Title: Apis mellifera LOC409533, Annexin

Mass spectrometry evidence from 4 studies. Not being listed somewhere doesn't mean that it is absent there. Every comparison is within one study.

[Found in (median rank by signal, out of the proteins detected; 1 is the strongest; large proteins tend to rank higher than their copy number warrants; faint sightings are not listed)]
whole body	rank 99 of 1700 (1 study)
antenna	rank 52 of 380 (1 study)
sperm	rank 280 of 3400 (1 study)
venom	rank 310 of 450 (1 study)